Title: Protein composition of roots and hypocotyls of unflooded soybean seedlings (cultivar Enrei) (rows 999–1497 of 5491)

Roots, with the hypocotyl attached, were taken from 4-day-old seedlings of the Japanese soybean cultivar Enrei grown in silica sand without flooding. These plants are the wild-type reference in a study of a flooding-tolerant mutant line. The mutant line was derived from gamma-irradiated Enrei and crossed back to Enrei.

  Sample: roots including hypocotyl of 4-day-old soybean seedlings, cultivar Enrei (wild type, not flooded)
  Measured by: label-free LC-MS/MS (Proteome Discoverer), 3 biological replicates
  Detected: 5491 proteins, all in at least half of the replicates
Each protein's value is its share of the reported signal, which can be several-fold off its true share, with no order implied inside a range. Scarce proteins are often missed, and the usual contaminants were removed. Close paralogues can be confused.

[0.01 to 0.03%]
  4CL2 – 4-coumarate:CoA ligase isoenzyme 2
  A8HTK0 – Thioredoxin h1
  ADR6 – ADR6 protein
  AIR12 – AIR12
  ALDH11A1 – Aldedh domain-containing protein
  ALDH12A2 – Aldedh domain-containing protein
  ALDH18B2 – Delta-1-pyrroline-5-carboxylate synthase
  ALDH2B1 – Aldedh domain-containing protein
  ALDH2C4 – Aldedh domain-containing protein
  ANS – Anthocyanidin synthase
  AOC5 – Allene-oxide cyclase
  atp8 – Mitochondrial protein YMF19
  C6SXA0 – RRM domain-containing protein
  C6SXP1 – EF1_GNE domain-containing protein
  C6SZ14 – acireductone dioxygenase (Fe(2+)-requiring)
  C6SZM3 – Cupin_5 domain-containing protein
  C6SZR4 – glutathione transferase
  C6SZV4 – Plastocyanin
  C6T3L6 – Embryo-specific protein 3
  C6T3Z7 – 40S ribosomal protein S8
  C6T420 – HIT domain-containing protein
  C6T7J5 – Aldo_ket_red domain-containing protein
  C6T7R6 – S-methyl-5-thioribose kinase
  C6T973 – ATP synthase protein MI25
  C6TAS8 – Aldo_ket_red domain-containing protein
  C6TBS7 – Plasma membrane-associated cation-binding protein 1
  C6TC46 – Thioredoxin domain-containing protein
  C6TCI6 – Glutamate decarboxylase
  C6TDP9 – Cupin_2 domain-containing protein
  C6TEX2 – Chlorophyll a-b binding protein, chloroplastic
  C6TFE6 – Ribosomal_S10 domain-containing protein
  C6TFM7 – Glutaredoxin-dependent peroxiredoxin
  C6TG86 – Procollagen-proline 4-dioxygenase
  C6TGV1 – 3-isopropylmalate dehydrogenase
  C6TGV2 – Isocitrate dehydrogenase
  C6THB9 – Uncharacterized protein
  C6THV7 – NADH-cytochrome b5 reductase
  C6TIR2 – Calmodulin
  C6TJM2 – RmlD_sub_bind domain-containing protein
  C6TJQ6 – RRM domain-containing protein
  C6TKJ2 – Xyloglucan endotransglucosylase/hydrolase
  C6TL20 – Lipase_GDSL domain-containing protein
  C6TN55 – Transaldolase
  C6TNN5 – ZnMc domain-containing protein
  CAB3 – Chlorophyll a-b binding protein, chloroplastic
  CCS – Cu/Zn-superoxide dismutase copper chaperone
  D-II – BOWMAN_BIRK domain-containing protein
  EU3 – cobW domain-containing protein
  GLYMA_01G047000 – 60S ribosomal protein L34
  GLYMA_01G225200 – AMP-binding domain-containing protein
  GLYMA_02G068900 – Xyloglucan endotransglucosylase/hydrolase
  GLYMA_02G141800 – Glutathione reductase
  GLYMA_02G199700 – UBC core domain-containing protein
  GLYMA_02G258800 – Protein transport protein Sec61 subunit gamma
  GLYMA_03G055900 – AMP deaminase
  GLYMA_03G092700 – Glyceraldehyde-3-phosphate dehydrogenase
  GLYMA_03G146100 – Aha1_N domain-containing protein
  GLYMA_03G219500 – Peptidase_S9 domain-containing protein
  GLYMA_03G246300 – Ribose-5-phosphate isomerase
  GLYMA_04G028500 – Thioredoxin domain-containing protein
  GLYMA_04G041500 – Cysteine proteinase
  GLYMA_04G055900 – Ferredoxin-like protein
  GLYMA_04G107900 – Usp domain-containing protein
  GLYMA_04G133100 – AICAR transformylase
  GLYMA_04G226400 – PHB domain-containing protein
  GLYMA_05G041900 – Elongation factor Tu
  GLYMA_05G058100 – L-lactate dehydrogenase
  GLYMA_05G217300 – Dynamin-related protein 5A
  GLYMA_06G155700 – F-box domain-containing protein
  GLYMA_06G275700 – Aspartate aminotransferase
  GLYMA_07G221300 – Glycine cleavage system H protein
  GLYMA_09G137200 – Tripeptidyl-peptidase II
  GLYMA_09G166000 – eRF1_1 domain-containing protein
  GLYMA_10G069800 – Lysine--tRNA ligase
  GLYMA_10G205500 – Phosphoenolpyruvate carboxylase
  GLYMA_10G293800 – Formyltetrahydrofolate synthetase
  GLYMA_11G078700 – DHQ_synthase domain-containing protein
  GLYMA_11G095100 – (1->3)-beta-glucan endohydrolase
  GLYMA_11G117600 – RRM domain-containing protein
  GLYMA_11G141200 – NAD(P)-bd_dom domain-containing protein
  GLYMA_12G019800 – Epimerase domain-containing protein
  GLYMA_12G021100 – Hydroxymethylbilane synthase
  GLYMA_12G084100 – Epimerase domain-containing protein
  GLYMA_12G088300 – Poly [ADP-ribose] polymerase
  GLYMA_12G172800 – Protein disulfide-isomerase
  GLYMA_13G072500 – Nudix hydrolase domain-containing protein
  GLYMA_13G266100 – Non-specific serine/threonine protein kinase
  GLYMA_14G003200 – Coproporphyrinogen oxidase
  GLYMA_14G067000 – ATPase_AAA_core domain-containing protein
  GLYMA_14G085800 – Cysteine proteinase
  GLYMA_15G056800 – Peptidylprolyl isomerase
  GLYMA_15G087200 – SOR_SNZ domain-containing protein
  GLYMA_15G261900 – Phosphoglycerate kinase
  GLYMA_16G046500 – 40S ribosomal protein S27
  GLYMA_16G088200 – Peptidylprolyl isomerase
  GLYMA_18G076600 – FAS1 domain-containing protein
  GLYMA_18G157300 – 40S ribosomal protein S8
  GLYMA_18G229800 – Phosphomannomutase
  GLYMA_18G286200 – Beta-hexosaminidase
  GLYMA_18G298200 – PKS_ER domain-containing protein
  GLYMA_19G119000 – NADH-cytochrome b5 reductase
  GLYMA_19G228800 – small monomeric GTPase
  GLYMA_19G242300 – Cysteine synthase
  GLYMA_19G249000 – Peptidyl-prolyl cis-trans isomerase
  GLYMA_19G258500 – Cytochrome b5 heme-binding domain-containing protein
  GLYMA_20G054600 – Ubiquitinyl hydrolase 1
  GLYMA_20G143400 – Abhydrolase_3 domain-containing protein
  GmIF7MaT – Malonyl-CoA:isoflavone 7-O-glucoside-6''-O-malonyltransferase
  GmPM13 – Ca+2-binding EF hand protein
  Gmppc2 – Phosphoenolpyruvate carboxylase
  GSTU4 – Tau class glutathione S-transferase
  GT4 – Glycosyltransferase
  H-1 – Ferritin
  LEA-2 – Late-embryogenesis abundant protein 2
  LOC100125585 – Acyl-CoA oxidase
  LOC100170756 – Uncharacterized protein
  LOC100305706 – 40S ribosomal protein S26
  LOC100305849 – Uncharacterized protein
  LOC100305867 – Bet_v_1 domain-containing protein
  LOC100306255 – Uncharacterized GPI-anchored protein At5g19230-like domain-containing protein
  LOC100306364 – CBS domain-containing protein
  LOC100306450 – NADH dehydrogenase [ubiquinone] 1 beta subcomplex subunit 7
  LOC100499900 – UBC core domain-containing protein
  LOC100500006 – C2 domain-containing protein
  LOC100500015 – Cytochrome c domain-containing protein
  LOC100500058 – ML domain-containing protein
  LOC100500475 – SHSP domain-containing protein
  LOC100526979 – 60S ribosomal protein L36
  LOC100527338 – Tonoplast intrinsic protein
  LOC100527652 – Cytochrome b-c1 complex subunit 7
  LOC100527718 – Ubiquitin carboxyl-terminal hydrolase
  LOC100775180 – Citrate synthase
  LOC100775287 – SERPIN domain-containing protein
  LOC100775785 – CPSF_A domain-containing protein
  LOC100775828 – Ornithine transcarbamylase
  LOC100776005 – Uncharacterized protein
  LOC100776347 – GH18 domain-containing protein
  LOC100776524 – Calreticulin
  LOC100776544 – Prolyl oligopeptidase
  LOC100777103 – Adenine phosphoribosyltransferase
  LOC100777195 – Inhibitor I9 domain-containing protein
  LOC100777232 – Signal sequence receptor subunit alpha
  LOC100777262 – Abhydrolase_3 domain-containing protein
  LOC100777628 – RNA helicase
  LOC100777656 – Protein ROOT HAIR DEFECTIVE 3 homolog
  LOC100778218 – Acetyltransferase component of pyruvate dehydrogenase complex
  LOC100778815 – Coatomer subunit delta
  LOC100779302 – WD_REPEATS_REGION domain-containing protein
  LOC100779751 – Eukaryotic translation initiation factor 3 subunit C
  LOC100779904 – Histone H4
  LOC100780187 – V-type proton ATPase subunit C
  LOC100780213 – Acetyl-CoA C-acetyltransferase
  LOC100780276 – Transmembrane 9 superfamily member
  LOC100780914 – Cytochrome b5 heme-binding domain-containing protein
  LOC100781403 – Transmembrane 9 superfamily member
  LOC100781680 – Transket_pyr domain-containing protein
  LOC100781743 – RNA helicase
  LOC100782080 – WPP domain-containing protein
  LOC100782598 – Eukaryotic translation initiation factor 3 subunit A
  LOC100782644 – Branched-chain-amino-acid aminotransferase
  LOC100782932 – ACT domain-containing protein ACR
  LOC100783172 – N-acyl-L-amino-acid amidohydrolase
  LOC100783618 – eIF2B_5 domain-containing protein
  LOC100783639 – K Homology domain-containing protein
  LOC100783902 – Glyceraldehyde-3-phosphate dehydrogenase
  LOC100784101 – Ribosomal_L6e_N domain-containing protein
  LOC100784312 – Serine/threonine-protein phosphatase
  LOC100784480 – Peptidase_S9 domain-containing protein
  LOC100784806 – Oxygen-evolving enhancer protein 2
  LOC100785346 – Clp R domain-containing protein
  LOC100785671 – 26S proteasome non-ATPase regulatory subunit 5
  LOC100786707 – CRAL-TRIO domain-containing protein
  LOC100787122 – Protein TPLATE
  LOC100787194 – Tryptophanyl-tRNA synthetase
  LOC100787285 – Uncharacterized protein
  LOC100787543 – Uncharacterized protein
  LOC100788043 – Leghemoglobin reductase
  LOC100788278 – Methanethiol oxidase
  LOC100788988 – Pept_C1 domain-containing protein
  LOC100789210 – carotenoid 9,10-dioxygenase
  LOC100789257 – Acetate--CoA ligase
  LOC100789291 – Ferredoxin--NADP reductase, chloroplastic
  LOC100789495 – UBC core domain-containing protein
  LOC100789693 – E1_dh domain-containing protein
  LOC100789860 – Protein transport protein SEC23
  LOC100789879 – Acetohydroxy-acid reductoisomerase
  LOC100790426 – Fe2OG dioxygenase domain-containing protein
  LOC100790553 – Lipase_GDSL domain-containing protein
  LOC100790578 – Uncharacterized protein
  LOC100790835 – NAD(P)-bd_dom domain-containing protein
  LOC100790952 – Succinate--CoA ligase
  LOC100791439 – L-gulonolactone oxidase
  LOC100791657 – Ribosomal_L18e/L15P domain-containing protein
  LOC100791763 – methylcrotonoyl-CoA carboxylase
  LOC100791865 – Dipeptidylpeptidase IV N-terminal domain-containing protein
  LOC100791919 – Amidophosphoribosyltransferase
  LOC100791967 – NAC-A/B domain-containing protein
  LOC100792563 – CN hydrolase domain-containing protein
  LOC100792645 – Carboxypeptidase
  LOC100792657 – Aldo_ket_red domain-containing protein
  LOC100792702 – Importin N-terminal domain-containing protein
  LOC100793091 – Pyruvate dehydrogenase E1 component subunit alpha
  LOC100793100 – Pentacotripeptide-repeat region of PRORP domain-containing protein
  LOC100793264 – Aconitate hydratase
  LOC100793768 – PKS_ER domain-containing protein
  LOC100793840 – Ferredoxin--NADP reductase, chloroplastic
  LOC100793968 – Uncharacterized protein
  LOC100793982 – 60S ribosomal protein L27
  LOC100794121 – M20_dimer domain-containing protein
  LOC100794269 – Peptidase A1 domain-containing protein
  LOC100794687 – UBA domain-containing protein
  LOC100794702 – WD_REPEATS_REGION domain-containing protein
  LOC100795507 – 60S ribosomal protein L36
  LOC100795552 – Longin domain-containing protein
  LOC100795759 – CTLH domain-containing protein
  LOC100796010 – Glutathione transferase
  LOC100796372 – CS domain-containing protein
  LOC100796543 – RRM domain-containing protein
  LOC100797018 – Peptidase A1 domain-containing protein
  LOC100797187 – CYTOSOL_AP domain-containing protein
  LOC100797539 – Uncharacterized protein
  LOC100797559 – PKS_ER domain-containing protein
  LOC100797583 – alanine--glyoxylate transaminase
  LOC100798053 – Sulfurtransferase
  LOC100798184 – Tyrosinase copper-binding domain-containing protein
  LOC100799603 – ATP-synt_DE_N domain-containing protein
  LOC100799747 – Pyruvate kinase
  LOC100800151 – Protein ROOT HAIR DEFECTIVE 3 homolog
  LOC100800309 – xanthine dehydrogenase
  LOC100800696 – mitochondrial processing peptidase
  LOC100800787 – EF-hand domain-containing protein
  LOC100801612 – Uncharacterized protein
  LOC100801962 – 2Fe-2S ferredoxin-type domain-containing protein
  LOC100802118 – DLH domain-containing protein
  LOC100802236 – Calnexin homolog
  LOC100802514 – AAA domain-containing protein
  LOC100802730 – Phosphoglucomutase (alpha-D-glucose-1,6-bisphosphate-dependent)
  LOC100802918 – 40S ribosomal protein S24
  LOC100802984 – Remorin C-terminal domain-containing protein
  LOC100803126 – AMP-binding domain-containing protein
  LOC100803217 – Uncharacterized protein
  LOC100803793 – Protein transport protein SEC23
  LOC100804985 – Lysosomal Pro-X carboxypeptidase
  LOC100805227 – Carboxypeptidase
  LOC100805303 – Threonine synthase
  LOC100805443 – WD_REPEATS_REGION domain-containing protein
  LOC100805610 – Uncharacterized protein
  LOC100806381 – Serine protease EDA2
  LOC100806382 – CRAL-TRIO domain-containing protein
  LOC100806600 – Methyltransferase
  LOC100806917 – Cytochrome b-c1 complex subunit Rieske, mitochondrial
  LOC100807007 – Beta-adaptin-like protein
  LOC100807062 – O-fucosyltransferase family protein
  LOC100807083 – Glucosidase 2 subunit beta
  LOC100807226 – DJ-1/PfpI domain-containing protein
  LOC100807528 – Diaminopimelate epimerase
  LOC100807752 – Dynamin-related protein 3A
  LOC100807846 – HP domain-containing protein
  LOC100807911 – Leuk-A4-hydro_C domain-containing protein
  LOC100807957 – ATP-dependent 6-phosphofructokinase
  LOC100808070 – Oxysterol-binding protein
  LOC100808597 – Serine/threonine-protein phosphatase
  LOC100808747 – 40S ribosomal protein S3a
  LOC100808966 – LysM domain-containing protein
  LOC100809400 – Aldo_ket_red domain-containing protein
  LOC100809416 – Ketoreductase domain-containing protein
  LOC100809495 – Lipoyl-binding domain-containing protein
  LOC100809546 – Eukaryotic translation initiation factor 3 subunit K
  LOC100810125 – Signal recognition particle subunit SRP72
  LOC100810567 – Cellulose synthase
  LOC100810626 – Neutral ceramidase
  LOC100810630 – Protein TIC110, chloroplastic
  LOC100810990 – Alpha-MPP
  LOC100811089 – 3-phosphoshikimate 1-carboxyvinyltransferase
  LOC100811217 – Shikimate dehydrogenase
  LOC100811399 – Glycerophosphodiester phosphodiesterase
  LOC100811690 – AB hydrolase-1 domain-containing protein
  LOC100811955 – Aconitate hydratase
  LOC100812202 – Aspartokinase
  LOC100813447 – GST C-terminal domain-containing protein
  LOC100813474 – Clathrin light chain
  LOC100813879 – O-fucosyltransferase family protein
  LOC100813963 – V-type proton ATPase subunit C
  LOC100814031 – Peroxisomal and mitochondrial division factor 2
  LOC100814312 – Osmotin-like protein
  LOC100814379 – PCI domain-containing protein
  LOC100814417 – Coatomer subunit beta
  LOC100814740 – Beta-glucosidase
  LOC100814825 – HABP4_PAI-RBP1 domain-containing protein
  LOC100815570 – Uncharacterized protein
  LOC100815619 – Ubiquitin-fold modifier 1
  LOC100815639 – Annexin
  LOC100815931 – Glutamine amidotransferase type-2 domain-containing protein
  LOC100816075 – Transaldolase
  LOC100816406 – Glycine-rich protein
  LOC100816481 – Phospholipase A-2-activating protein
  LOC100816488 – TPR_REGION domain-containing protein
  LOC100816737 – Pyruvate dehydrogenase E1 component subunit alpha
  LOC100816894 – Clustered mitochondria protein homolog
  LOC100817030 – Peroxidase
  LOC100817128 – Uncharacterized protein
  LOC100817144 – Uncharacterized protein
  LOC100817153 – Oxidored_q6 domain-containing protein
  LOC100817266 – Phosphotransferase
  LOC100817294 – Glyco_hyd_65N_2 domain-containing protein
  LOC100817414 – 5-oxoprolinase
  LOC100817415 – 3'(2'),5'-bisphosphate nucleotidase
  LOC100817492 – E1 ubiquitin-activating enzyme
  LOC100817735 – Usp domain-containing protein
  LOC100817971 – Ribosomal_L18e/L15P domain-containing protein
  LOC100818173 – Glycosyltransferase
  LOC100818193 – Pyruvate kinase
  LOC100818233 – Osmotin-like protein
  LOC100818544 – Chaperonin CPN60-2, mitochondrial
  LOC100818694 – Uncharacterized protein
  LOC100818953 – SEC1 family transport protein SLY1
  LOC100818955 – Protein kinase domain-containing protein
  LOC100818968 – Aminotran_1_2 domain-containing protein
  LOC100819533 – Arginyl-tRNA synthetase
  LOC100819758 – L-ascorbate oxidase
  LOC100819858 – Mitochondrial import receptor subunit TOM20
  LOC100819919 – Pyr_redox_2 domain-containing protein
  LOC100820006 – Serine/threonine-protein phosphatase
  LOC100820099 – Serine/threonine-protein phosphatase 5
  LOC100820155 – Phosphoglycerate mutase (2,3-diphosphoglycerate-independent)
  LOC102670317 – Aldo_ket_red domain-containing protein
  LOC547545 – Glutamate--cysteine ligase
  LOC547631 – Cysteine synthase
  LOC547645 – 40S ribosomal protein S4
  LOC547652 – UBC core domain-containing protein
  LOC547714 – DUF1338 domain-containing protein
  LOC547725 – Branched-chain-amino-acid aminotransferase-like protein 1
  LOC548079 – Proliferating cell nuclear antigen
  MMT2 – Methionine S-methyltransferase
  MT2 – [Acyl-carrier-protein] S-malonyltransferase
  NANMT1 – Nicotinate N-methyltransferase 1
  O23958 – Metallothionein-II protein
  PAO1 – Amine oxidase
  petB – Cytochrome b6
  psaB – Photosystem I P700 chlorophyll a apoprotein A2
  psbA – Photosystem II protein D1
  psbC – Photosystem II CP43 reaction center protein
  Q39856 – Epoxide hydrolase
  Q8RVH5 – Basic 7S globulin 2
  Rsdv1-like – Rsdv1 resistance like protein
  SACPD – Acyl-[acyl-carrier-protein] desaturase
  sEPa2 – Peroxidase
  SG-9 – Glycosyltransferase
  SGF14P – 14-3-3-like protein
  SNAP-1 – Nucleosome assembly protein 1
  SOYAP2 – Aspartic proteinase

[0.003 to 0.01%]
  B1NC19 – Putative cysteine protease
  C6SWT1 – 40S ribosomal protein S19
  C6T498 – GOLD domain-containing protein
  C6T5C4 – Succ_DH_flav_C domain-containing protein
  C6T9H0 – Mevalonate kinase
  C6TI71 – WHy domain-containing protein
  C6TIQ6 – ADP-ribosylation factor 1
  C6TJH0 – Glutamine amidotransferase type-2 domain-containing protein
  C6TNJ3 – S-adenosylmethionine synthase
  CCR – Epimerase domain-containing protein
  ChlI1a – Mg-protoporphyrin IX chelatase
  COPE2 – Coatomer subunit epsilon
  CYN – Cyanate hydratase
  DHAR2 – DHAR class glutathione S-transferase
  GBP – Glucan endo-1,3-beta-D-glucosidase
  GLYMA_01G217700 – Thaumatin-like protein
  GLYMA_02G028400 – Uncharacterized protein
  GLYMA_03G032100 – MSP domain-containing protein
  GLYMA_03G110200 – Uncharacterized protein
  GLYMA_03G118800 – RRM domain-containing protein
  GLYMA_03G120900 – NAC-A/B domain-containing protein
  GLYMA_05G037500 – 1-deoxy-D-xylulose-5-phosphate reductoisomerase
  GLYMA_06G156400 – RCC1-like domain-containing protein
  GLYMA_07G046000 – Pectinesterase
  GLYMA_07G130200 – Uncharacterized protein
  GLYMA_08G252600 – Auxin transport protein BIG
  GLYMA_08G350800 – Beta-amyrin 24-hydroxylase
  GLYMA_09G022400 – Peroxidase
  GLYMA_09G023000 – Peroxidase
  GLYMA_09G169400 – Transmembrane 9 superfamily member
  GLYMA_09G171600 – Annexin
  GLYMA_10G156900 – Glycinamide ribonucleotide synthetase
  GLYMA_10G161600 – PITH domain-containing protein
  GLYMA_10G245200 – 40S ribosomal protein S3a
  GLYMA_10G298000 – CBM20 domain-containing protein
  GLYMA_11G234500 – Soluble NSF attachment protein 11
  GLYMA_12G232900 – Cytochrome f
  GLYMA_13G132400 – Inorganic diphosphatase
  GLYMA_13G365800 – CBS domain-containing protein
  GLYMA_14G058300 – Clathrin heavy chain
  GLYMA_14G187700 – Lactamase_B domain-containing protein
  GLYMA_15G090300 – Serine carboxypeptidase-like 19
  GLYMA_17G143200 – Ribosomal protein L15
  GLYMA_18G113100 – Uncharacterized protein
  GLYMA_18G154900 – Cytochrome b5 heme-binding domain-containing protein
  GLYMA_19G186100 – Tonoplast intrinsic protein
  GLYMA_20G089400 – Eukaryotic translation initiation factor 3 subunit M
  GLYMA_20G180300 – Dolichyl-diphosphooligosaccharide--protein glycosyltransferase subunit 1
  GSTa – Tau class glutathione S-transferase
  HSP90A1 – Heat shock protein 90-1
  LOC100194421 – Protein SGT1 homolog
  LOC100305503 – Uncharacterized protein
  LOC100306003 – Stress-response A/B barrel domain-containing protein
  LOC100306201 – Bet_v_1 domain-containing protein
  LOC100499665 – 40S ribosomal protein S14
  LOC100499728 – Usp domain-containing protein
  LOC100499963 – Ribosomal_L28e domain-containing protein
  LOC100500678 – Nascent polypeptide-associated complex subunit beta
  LOC100527288 – Uncharacterized protein
  LOC100776165 – Xyloglucan endotransglucosylase/hydrolase
  LOC100777287 – Lactase
  LOC100778091 – RNA helicase
  LOC100778357 – UDP-arabinopyranose mutase
  LOC100778853 – Coatomer subunit alpha
  LOC100779387 – Chlorophyll a-b binding protein, chloroplastic
  LOC100781040 – O-fucosyltransferase family protein
  LOC100781568 – NADPH--cytochrome P450 reductase
  LOC100782688 – Aconitase_C domain-containing protein
  LOC100783725 – TPR_REGION domain-containing protein
  LOC100783973 – Eukaryotic translation initiation factor 3 subunit J
  LOC100785157 – DUF953 domain-containing protein
  LOC100785544 – Uncharacterized protein
  LOC100785758 – Ubiquitin
  LOC100787210 – Adenosylhomocysteinase
  LOC100787373 – Suppressor of forked domain-containing protein
  LOC100788197 – CRAL-TRIO domain-containing protein
  LOC100788630 – Peptidase A1 domain-containing protein
  LOC100789438 – Uncharacterized protein
  LOC100789480 – Dolichyl-diphosphooligosaccharide--protein glycosyltransferase subunit 3B
  LOC100790275 – AB hydrolase-1 domain-containing protein
  LOC100790329 – Potassium transporter
  LOC100790594 – DIOX_N domain-containing protein
  LOC100790990 – ATP synthase subunit O, mitochondrial
  LOC100791001 – Uncharacterized protein
  LOC100791278 – NAD(P)-bd_dom domain-containing protein
  LOC100791801 – Coatomer subunit gamma
  LOC100792299 – Small ubiquitin-related modifier
  LOC100792879 – Epimerase domain-containing protein
  LOC100793282 – Proteasome endopeptidase complex
  LOC100793371 – Sucrose synthase
  LOC100793701 – Ubiquitinyl hydrolase 1
  LOC100793702 – Chlorophyll a-b binding protein, chloroplastic
  LOC100794993 – Glutamine amidotransferase
  LOC100795273 – Eukaryotic translation initiation factor 3 subunit H
  LOC100796104 – Methyltransferase
  LOC100796142 – PRA1 family protein
  LOC100797049 – Nardilysin-like
  LOC100797214 – Pyruvate kinase
  LOC100798228 – Enhancer of mRNA-decapping protein 4 WD40 repeat region domain-containing protein
  LOC100799654 – Subtilisin-like protease
  LOC100799779 – 26S proteasome non-ATPase regulatory subunit 2 homolog
  LOC100800847 – Glyco_transf_20 domain-containing protein
  LOC100801527 – N-acetyl-glutamate semialdehyde dehydrogenase
  LOC100802164 – AP-1 complex subunit gamma
  LOC100803503 – Peroxidase
  LOC100803728 – V-type proton ATPase subunit C
  LOC100804545 – IU_nuc_hydro domain-containing protein
  LOC100804815 – Carboxypeptidase
  LOC100805354 – PROP1-like PPR domain-containing protein
  LOC100805725 – Alpha-N-acetylglucosaminidase
  LOC100805853 – Lipase_GDSL domain-containing protein
  LOC100807615 – Pyruvate kinase
  LOC100807909 – MICOS complex subunit MIC60
  LOC100808020 – Protein RETICULATA-RELATED 4, chloroplastic
  LOC100808383 – Serine/threonine protein kinase
  LOC100808812 – L-ascorbate oxidase
  LOC100809877 – Leucine zipper-EF-hand-containing transmembrane protein 1
  LOC100810088 – Aconitate hydratase
  LOC100810475 – Enoyl-[acyl-carrier-protein] reductase [NADH], chloroplastic
  LOC100812259 – Protein kinase domain-containing protein
  LOC100813170 – 40S ribosomal protein S8
  LOC100813240 – ACB domain-containing protein
  LOC100813706 – FAD-binding PCMH-type domain-containing protein
  LOC100813906 – Malate synthase
  LOC100813909 – Eukaryotic translation initiation factor 6
  LOC100814366 – Glycine cleavage system P protein
  LOC100814410 – Lipoxygenase
  LOC100814751 – 20 kDa chaperonin, chloroplastic
  LOC100814831 – Dolichyl-diphosphooligosaccharide--protein glycosyltransferase subunit 2
  LOC100815229 – PALP domain-containing protein
  LOC100815836 – Pectinesterase
  LOC100815844 – NADPH--cytochrome P450 reductase
  LOC100816018 – Dolichyl-diphosphooligosaccharide--protein glycotransferase
  LOC100816176 – RNA helicase
  LOC100816486 – Signal recognition particle subunit SRP68
  LOC100816544 – G3BP-like protein
  LOC100816776 – STI1 domain-containing protein
  LOC100816880 – Lipoxygenase
  LOC100817183 – Selenoprotein O
  LOC100817306 – Ribosomal_S10 domain-containing protein
  LOC100817371 – MPN domain-containing protein
  LOC100817607 – AIR synthase
  LOC100817706 – Phosphoglucomutase (alpha-D-glucose-1,6-bisphosphate-dependent)
  LOC100820359 – Uncharacterized protein
  PR-10 – Stress-induced protein SAM22
  psaC – Photosystem I iron-sulfur center
  UGT91H9 – Glycosyltransferase
  USP1 – UDP-sugar pyrophosphorylase 1